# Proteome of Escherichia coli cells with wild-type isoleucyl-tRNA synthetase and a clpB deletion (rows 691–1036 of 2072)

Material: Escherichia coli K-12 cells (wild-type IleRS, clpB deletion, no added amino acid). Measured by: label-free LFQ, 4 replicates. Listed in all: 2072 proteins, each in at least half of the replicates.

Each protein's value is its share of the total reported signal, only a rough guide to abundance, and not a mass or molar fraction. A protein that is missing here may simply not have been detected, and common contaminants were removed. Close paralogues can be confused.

| Gene name | Accession | Amount (%) |
| --- | --- | --- |
| fepB | P0AEL6 | 0.022 |
| mppA | P77348 | 0.021 |
| nrdB | P69924 | 0.021 |
| spy | P77754 | 0.021 |
| murE | P22188 | 0.021 |
| pssA | P23830 | 0.021 |
| yigI | P0ADP2 | 0.021 |
| nrdE | P39452 | 0.021 |
| tatA | P69428 | 0.021 |
| truD | Q57261 | 0.021 |
| fadA | P21151 | 0.021 |
| rpmE | P0A7M9 | 0.021 |
| pspA | P0AFM6 | 0.021 |
| ppx | P0AFL6 | 0.021 |
| ydjA | P0ACY1 | 0.021 |
| sad | P76149 | 0.021 |
| dhaM | P37349 | 0.021 |
| gss | P0AES0 | 0.021 |
| rob | P0ACI0 | 0.021 |
| rluD | P33643 | 0.021 |
| murC | P17952 | 0.021 |
| murD | P14900 | 0.021 |
| fis | P0A6R3 | 0.021 |
| mdtF | P37637 | 0.021 |
| msrB | P0A746 | 0.021 |
| avtA | P09053 | 0.021 |
| rsmC | P39406 | 0.021 |
| pstS | P0AG82 | 0.02 |
| gatC | P69831 | 0.02 |
| mnmG | P0A6U3 | 0.02 |
| yfdI | P76507 | 0.02 |
| frsA | P04335 | 0.02 |
| wzzE | P0AG00 | 0.02 |
| gpt | P0A9M5 | 0.02 |
| lolA | P61316 | 0.02 |
| aroK | P0A6D7 | 0.02 |
| yciF | P21362 | 0.02 |
| ddlA | P0A6J8 | 0.02 |
| speE | P09158 | 0.02 |
| nuoI | P0AFD6 | 0.02 |
| tehB | P25397 | 0.02 |
| sufB | P77522 | 0.02 |
| fruB | P69811 | 0.02 |
| uspE | P0AAC0 | 0.02 |
| mrp | P0AF08 | 0.02 |
| hslO | P0A6Y5 | 0.02 |
| malT | P06993 | 0.02 |
| hsdR | P08956 | 0.02 |
| tesB | P0AGG2 | 0.019 |
| lolB | P61320 | 0.019 |
| msyB | P25738 | 0.019 |
| ybeL | P0AAT9 | 0.019 |
| glnE | P30870 | 0.019 |
| srmB | P21507 | 0.019 |
| yhjG | P37645 | 0.019 |
| wbbK | P37751 | 0.019 |
| hxpB | P77247 | 0.019 |
| ybiS | P0AAX8 | 0.019 |
| amyA | P26612 | 0.019 |
| hslV | P0A7B8 | 0.019 |
| orn | P0A784 | 0.019 |
| dcyD | P76316 | 0.019 |
| metN | P30750 | 0.019 |
| yaaA | P0A8I3 | 0.019 |
| yddB | P31827 | 0.019 |
| pcnB | P0ABF1 | 0.019 |
| yceH | P29217 | 0.019 |
| cpdB | P08331 | 0.019 |
| yedD | P31063 | 0.019 |
| yibL | P0ADK8 | 0.019 |
| sdhD | P0AC44 | 0.019 |
| glnD | P27249 | 0.019 |
| speD | P0A7F6 | 0.019 |
| tnaA | P0A853 | 0.019 |
| ppiA | P0AFL3 | 0.019 |
| lptM | P0ADN6 | 0.018 |
| rfbD | P37760 | 0.018 |
| hisF | P60664 | 0.018 |
| rpoS | P13445 | 0.018 |
| yjdC | P0ACU7 | 0.018 |
| rng | P0A9J0 | 0.018 |
| mnmE | P25522 | 0.018 |
| oppD | P76027 | 0.018 |
| yeeZ | P0AD12 | 0.018 |
| uvrB | P0A8F8 | 0.018 |
| oppF | P77737 | 0.018 |
| ysgA | P56262 | 0.018 |
| ribD | P25539 | 0.018 |
| lptA | P0ADV1 | 0.018 |
| mdaB | P0AEY5 | 0.018 |
| ptsH | P0AA04 | 0.018 |
| lptE | P0ADC1 | 0.018 |
| aroD | P05194 | 0.018 |
| nlpD | P0ADA3 | 0.018 |
| lysU | P0A8N5 | 0.018 |
| yibF | P0ACA1 | 0.018 |
| rpmF | P0A7N4 | 0.018 |
| curA | P76113 | 0.018 |
| yqhD | Q46856 | 0.018 |
| nagE | P09323 | 0.018 |
| mlaA | P76506 | 0.017 |
| rlmN | P36979 | 0.017 |
| yidA | P0A8Y5 | 0.017 |
| ydhF | P76187 | 0.017 |
| yeiP | P0A6N8 | 0.017 |
| yeaD | P39173 | 0.017 |
| rcsF | P69411 | 0.017 |
| narX | P0AFA2 | 0.017 |
| ahr | P27250 | 0.017 |
| yheO | P64624 | 0.017 |
| ftsK | P46889 | 0.017 |
| yqjG | P42620 | 0.017 |
| mnmC | P77182 | 0.017 |
| usg | P08390 | 0.017 |
| mdoH | P62517 | 0.017 |
| corC | P0AE78 | 0.017 |
| sodC | P0AGD1 | 0.017 |
| thyA | P0A884 | 0.017 |
| tonB | P02929 | 0.017 |
| yceI | P0A8X2 | 0.017 |
| ptsN | P69829 | 0.017 |
| emrA | P27303 | 0.017 |
| malQ | P15977 | 0.017 |
| folD | P24186 | 0.017 |
| bolA | P0ABE2 | 0.017 |
| rseB | P0AFX9 | 0.017 |
| lldD | P33232 | 0.017 |
| rlmL | P75864 | 0.017 |
| mug | P0A9H1 | 0.017 |
| aroH | P00887 | 0.016 |
| trmJ | P0AE01 | 0.016 |
| udk | P0A8F4 | 0.016 |
| phoU | P0A9K7 | 0.016 |
| leuA | P09151 | 0.016 |
| mscS | P0C0S1 | 0.016 |
| relA | P0AG20 | 0.016 |
| cysB | P0A9F3 | 0.016 |
| ilvB | P08142 | 0.016 |
| lamB | P02943 | 0.016 |
| hemC | P06983 | 0.016 |
| fadL | P10384 | 0.016 |
| lipA | P60716 | 0.016 |
| sufD | P77689 | 0.016 |
| ygiB | P0ADT2 | 0.016 |
| ligA | P15042 | 0.016 |
| trmA | P23003 | 0.016 |
| dnaA | P03004 | 0.016 |
| cysQ | P22255 | 0.016 |
| ghxP | P0AF52 | 0.016 |
| allR | P0ACN4 | 0.016 |
| galE | P09147 | 0.016 |
| coaBC | P0ABQ0 | 0.016 |
| ddlB | P07862 | 0.016 |
| rimO | P0AEI4 | 0.016 |
| pitA | P0AFJ7 | 0.016 |
| pqiB | P43671 | 0.016 |
| bepA | P66948 | 0.016 |
| kdsD | P45395 | 0.016 |
| frdA | P00363 | 0.016 |
| cysZ | P0A6J3 | 0.016 |
| glpX | P0A9C9 | 0.016 |
| uxaC | P0A8G3 | 0.016 |
| fruA | P20966 | 0.016 |
| rluC | P0AA39 | 0.016 |
| gloA | P0AC81 | 0.015 |
| fpr | P28861 | 0.015 |
| bioD1 | P13000 | 0.015 |
| ybdZ | P18393 | 0.015 |
| tolQ | P0ABU9 | 0.015 |
| selA | P0A821 | 0.015 |
| speC | P21169 | 0.015 |
| moeA | P12281 | 0.015 |
| glpK | P0A6F3 | 0.015 |
| rsmH | P60390 | 0.015 |
| gph | P32662 | 0.015 |
| sufA | P77667 | 0.015 |
| yhbY | P0AGK4 | 0.015 |
| mlaD | P64604 | 0.015 |
| cydD | P29018 | 0.015 |
| grxD | P0AC69 | 0.015 |
| sseA | P31142 | 0.015 |
| asmA | P28249 | 0.015 |
| blc | P0A901 | 0.015 |
| manY | P69801 | 0.014 |
| yihI | P0A8H6 | 0.014 |
| cydC | P23886 | 0.014 |
| sstT | P0AGE4 | 0.014 |
| ilvA | P04968 | 0.014 |
| nupC | P0AFF2 | 0.014 |
| yicH | P31433 | 0.014 |
| yhjJ | P37648 | 0.014 |
| letB | P76272 | 0.014 |
| ydhQ | P77552 | 0.014 |
| lpxC | P0A725 | 0.014 |
| speG | P0A951 | 0.014 |
| ribF | P0AG40 | 0.014 |
| malM | P03841 | 0.014 |
| speB | P60651 | 0.014 |
| ybiX | P75779 | 0.014 |
| dnaB | P0ACB0 | 0.014 |
| pxpC | P75745 | 0.014 |
| cusB | P77239 | 0.014 |
| mnmA | P25745 | 0.014 |
| yegP | P76402 | 0.014 |
| ygiW | P0ADU5 | 0.014 |
| ybgS | P0AAV6 | 0.014 |
| queF | Q46920 | 0.014 |
| sppA | P08395 | 0.014 |
| atpC | P0A6E6 | 0.013 |
| tesA | P0ADA1 | 0.013 |
| minC | P18196 | 0.013 |
| greA | P0A6W5 | 0.013 |
| gpmB | P0A7A2 | 0.013 |
| yejK | P33920 | 0.013 |
| rdgC | P36767 | 0.013 |
| ravA | P31473 | 0.013 |
| thrB | P00547 | 0.013 |
| cysC | P0A6J1 | 0.013 |
| uraA | P0AGM7 | 0.013 |
| hupB | P0ACF4 | 0.013 |
| glnQ | P10346 | 0.013 |
| murG | P17443 | 0.013 |
| folC | P08192 | 0.013 |
| obgE | P42641 | 0.013 |
| nuoE | P0AFD1 | 0.013 |
| hsdS | P05719 | 0.013 |
| oxyR | P0ACQ4 | 0.013 |
| tatB | P69425 | 0.013 |
| ribE | P61714 | 0.013 |
| nfsA | P17117 | 0.013 |
| glnG | P0AFB8 | 0.013 |
| yceB | P0AB26 | 0.013 |
| hdeA | P0AES9 | 0.013 |
| nadR | P27278 | 0.013 |
| ytfB | P39310 | 0.013 |
| fmt | P23882 | 0.013 |
| ilvE | P0AB80 | 0.013 |
| ybhB | P12994 | 0.013 |
| ychN | P0AB52 | 0.013 |
| ugpQ | P10908 | 0.013 |
| kbl | P0AB77 | 0.013 |
| uspG | P39177 | 0.013 |
| fabY | P0ADQ2 | 0.013 |
| dsbG | P77202 | 0.013 |
| astC | P77581 | 0.013 |
| ydhS | P77148 | 0.013 |
| cydB | P0ABK2 | 0.013 |
| ygiM | P0ADT8 | 0.013 |
| aroE | P15770 | 0.013 |
| uvrD | P03018 | 0.013 |
| uspF | P37903 | 0.013 |
| ftsI | P0AD68 | 0.013 |
| argP | P0A8S1 | 0.013 |
| rdgB | P52061 | 0.013 |
| rapZ | P0A894 | 0.013 |
| yfdH | P77293 | 0.013 |
| kch | P31069 | 0.013 |
| nagB | P0A759 | 0.013 |
| parE | P20083 | 0.013 |
| evgA | P0ACZ4 | 0.013 |
| yigB | P0ADP0 | 0.013 |
| hcxB | P30178 | 0.013 |
| lpxA | P0A722 | 0.013 |
| mltA | P0A935 | 0.013 |
| nadB | P10902 | 0.013 |
| tyrR | P07604 | 0.012 |
| ribB | P0A7J0 | 0.012 |
| uup | P43672 | 0.012 |
| glgB | P07762 | 0.012 |
| dhaK | P76015 | 0.012 |
| coaA | P0A6I3 | 0.012 |
| ung | P12295 | 0.012 |
| mdoD | P40120 | 0.012 |
| nudE | P45799 | 0.012 |
| proX | P0AFM2 | 0.012 |
| cpoB | P45955 | 0.012 |
| yghA | P0AG84 | 0.012 |
| ppsR | P0A8A4 | 0.012 |
| wecB | P27828 | 0.012 |
| panD | P0A790 | 0.012 |
| ycbX | P75863 | 0.012 |
| cysE | P0A9D4 | 0.012 |
| minE | P0A734 | 0.012 |
| ybfF | P75736 | 0.012 |
| bisC | P20099 | 0.012 |
| erpA | P0ACC3 | 0.012 |
| yfcF | P77544 | 0.012 |
| iadA | P39377 | 0.012 |
| msrA | P0A744 | 0.012 |
| mukF | P60293 | 0.012 |
| potA | P69874 | 0.012 |
| hisP | P07109 | 0.012 |
| rsmE | P0AGL7 | 0.012 |
| purK | P09029 | 0.012 |
| mscM | P39285 | 0.012 |
| pdxK | P40191 | 0.012 |
| ybcJ | P0AAS7 | 0.012 |
| sapD | P0AAH4 | 0.012 |
| serB | P0AGB0 | 0.012 |
| yjiA | P24203 | 0.012 |
| fadB | P21177 | 0.012 |
| ldhA | P52643 | 0.011 |
| pstB | P0AAH0 | 0.011 |
| gloC | P75849 | 0.011 |
| nadC | P30011 | 0.011 |
| rsuA | P0AA43 | 0.011 |
| yaiL | P51024 | 0.011 |
| yhaJ | P67660 | 0.011 |
| baeR | P69228 | 0.011 |
| qorA | P28304 | 0.011 |
| ypfJ | P64429 | 0.011 |
| gutQ | P17115 | 0.011 |
| emtA | P0C960 | 0.011 |
| dppF | P37313 | 0.011 |
| fkpB | P0AEM0 | 0.011 |
| dapE | P0AED7 | 0.011 |
| bioA | P12995 | 0.011 |
| yhbO | P45470 | 0.011 |
| yebV | P64503 | 0.011 |
| slyD | P0A9K9 | 0.011 |
| mreC | P16926 | 0.011 |
| ftsX | P0AC30 | 0.011 |
| dnaX | P06710 | 0.011 |
| oppC | P0AFH6 | 0.011 |
| glnB | P0A9Z1 | 0.011 |
| gshB | P04425 | 0.011 |
| yfgD | P76569 | 0.011 |
| prfA | P0A7I0 | 0.011 |
| dcd | P28248 | 0.011 |
| alaC | P77434 | 0.011 |
| mukE | P22524 | 0.011 |
| hflD | P25746 | 0.011 |
| tcyP | P77529 | 0.011 |
| ygiC | P0ADT5 | 0.011 |
| oppB | P0AFH2 | 0.011 |
| puuE | P50457 | 0.011 |
| mlaF | P63386 | 0.011 |
| sufS | P77444 | 0.011 |
| yqfB | P67603 | 0.011 |
| mdoB | P39401 | 0.011 |
| mutS | P23909 | 0.011 |
| yecD | P0ADI7 | 0.011 |
| radA | P24554 | 0.011 |
| dkgB | P30863 | 0.011 |
| aas | P31119 | 0.011 |
| adhP | P39451 | 0.011 |